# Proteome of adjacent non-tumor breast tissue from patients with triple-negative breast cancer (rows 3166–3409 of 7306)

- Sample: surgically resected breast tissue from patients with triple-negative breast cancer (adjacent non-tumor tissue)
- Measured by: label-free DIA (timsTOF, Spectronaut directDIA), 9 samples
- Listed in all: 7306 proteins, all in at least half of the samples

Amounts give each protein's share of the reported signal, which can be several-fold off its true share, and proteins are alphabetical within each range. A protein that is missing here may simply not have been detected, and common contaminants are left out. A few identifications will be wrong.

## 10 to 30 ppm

- A0A109PW50, IBM-B3 heavy chain variable region
- A0A125U0U7, MS-C1 heavy chain variable region
- A0A1W6IYJ9, N90-VRC38.01 light chain variable region
- A0A5C2FY46, IGL c1564_light_IGKV4-1_IGKJ4
- A0A5C2G1G5, IGL c2972_light_IGLV3-1_IGLJ3
- A0A5C2G6P6, IGH c262_heavy__IGHV1-2_IGHD6-19_IGHJ3
- A0A5C2G6S4, IGL c27_light_IGLV3-21_IGLJ2
- A0A5C2G8P7, IGH + IGL c174_heavy_IGHV3-15_IGHD3-10_IGHJ4
- A0A5C2GA02, IGH + IGL c553_heavy_IGHV4-39_IGHD6-19_IGHJ3
- A0A5C2GCL4, IGH + IGL c488_heavy_IGHV5-51_IGHD3-10_IGHJ6
- A0A5C2GGT1, IGH + IGL c391_light_IGKV4-1_IGKJ1
- A0A5C2GJ76, IG c1212_heavy_IGHV5-51_IGHD4-23_IGHJ4
- A0A5C2GJ88, IG c62_light_IGKV1-5_IGKJ1
- A0A5C2GMQ9, IG c1335_light_IGKV1D-33_IGKJ3
- A0A5C2GN23, IG c263_heavy_IGHV4-34_IGHD4-23_IGHJ6
- A0A5C2GNZ6, IG c1142_heavy_IGHV3-20_IGHD3-22_IGHJ4
- A0A7S5BY64, IGH c553_heavy_IGHV3-49_IGHD3-10_IGHJ5
- A0A7S5BYA9, IGH c1147_heavy_IGHV3-7_IGHD2-2_IGHJ3
- A0A7S5C098, IGH c1626_heavy_IGHV3-33_IGHD3-16_IGHJ2
- A0A7S5C5J5, IGH c3499_heavy_IGHV5-51_IGHD6-19_IGHJ3
- A0A7S5EU65, IGH c1666_heavy_IGHV3-15_IGHD7-27_IGHJ6
- A0A7S5EW50, IGH c108_heavy_IGHV4-39_IGHD6-19_IGHJ4
- A0A7S5EWG7, IGH c2072_heavy_IGHV3-48_IGHD6-19_IGHJ4
- A8K3S2, Gametogenetin-binding protein 2
- A8KAP5, cDNA FLJ76426, highly similar to Homo sapiens intercellular adhesion molecule 2 (ICAM2), mRNA
- ACTR10
- ACYP1
- AGA
- ALG5
- ANO10
- AP3M1
- APOOL
- ASCC3
- ASPA
- ATG5
- ATOX1
- B7Z1H3, cDNA FLJ57257, highly similar to Neurotrimin
- B7Z2J4, cDNA FLJ58365, weakly similar to LIM domain only protein 7
- B7Z2P6, Peroxisomal biogenesis factor 19
- B7Z481, cDNA FLJ54018, highly similar to PDZ and LIM domain protein 5
- B7Z7G9, Glucosylceramidase
- BAG2
- BLOC1S1
- BLTP2
- BZW1
- C0LQF2, Deoxyribonuclease-2-alpha
- C15orf38-AP3S2
- CBR4
- CC2D1A
- CCDC6
- CCDC80
- CD40
- CD46
- CELF1
- CFHR4
- CFHR5
- CHD4
- CKMT2
- CLDN3
- CLMP
- CLNS1A
- CLPTM1
- CNPY3
- COA3
- COMMD6
- COMMD9
- COPS7B
- CPSF1
- CPXM2
- CSRP2
- CSTF1
- CTSS
- CYP20A1
- DCAF7
- DDX23
- DIAPH1
- DMAC2L
- DNAJA1
- DNAJB4
- DNAJC9
- DOCK11
- DTNA
- EDC4
- EIF2B2
- EIF2B4
- EML3
- ENPP4
- EPX
- ERBB2
- ESAM
- FAF1
- FCGR3A
- FXR1
- FYCO1
- G3BP1
- GABARAPL2
- GBF1
- GCOM1
- GCSH
- GFPT2
- GLYR1
- GOSR2
- GPAA1
- GPX8
- GRK2
- HBZ
- HDAC1
- HECTD3
- HLA-E
- HMOX2
- HNRNPA0
- HNRNPDL
- HNRNPUL1
- HSPB8
- HVCN1
- IDH3B
- IFI35
- IFIT1
- IFT27
- IGFBP5
- IL1RN
- ITPR1
- Kank4
- LACTB2
- LAMC2
- LCAT
- LGALS7
- LIN7A
- LMF2
- LPCAT3
- LRRC8C
- LRRFIP1
- MAGOHB
- MAP1A
- MAP2K2
- MBOAT7
- MESD
- METAP2
- MFAP2
- MMRN1
- MOB4
- MRI1
- MRPL17
- MRPL46
- MRPS34
- MRTO4
- MTREX
- MTX1
- MXRA5
- MXRA8
- MYO3B
- NADK2
- NAPG
- NCEH1
- NCKAP1L
- NCKIPSD
- NDRG3
- NECAP1
- NECTIN2
- NFYC
- NQO2
- NUDCD2
- OLFM4
- OSBPL10
- PAF1
- PAMR1
- PAPSS1
- PAXX
- PCBP3
- PDP1
- PDPR
- PGGT1B
- PI4K2A
- PIK3R1
- PKP4
- PLOD3
- PMPCA
- POLR2B
- POLR2E
- PPIC
- PPM1B
- PPP5C
- PRKAG1
- PRPF4
- PRUNE1
- PSPH
- QTRT1
- RAB3A
- RBX1
- RDH11
- REEP6
- RELA
- RETREG3
- RFC5
- RFT1
- RNASEH2C
- RNPS1
- RPL36AL
- RRAGA
- RSL1D1
- S100A14
- SCRIB
- SDC4
- SELENOH
- SELL
- SEPTIN4
- SFRP4
- SLC39A10
- SLIRP
- SMAP2
- SMARCA2
- SMPDL3B
- SPINT1
- SRP72
- SRPRA
- STAM2
- STK10
- STK3
- SUOX
- SYNJ2BP-COX16
- THBS2
- THRAP3
- TIPRL
- TMEM11
- TMEM126A
- TMEM68
- TMEM70
- TMTC3
- TOMM20
- TOR1A
- TOR1AIP2
- TRIM29
- TTC1
- UBA7
- VPS11
- VPS18
- VPS26B
- VPS28
- VPS36
- WASHC1/WASH3P/WASH2P
- XRN2
- YIPF4
- ZG16B
- ZYG11B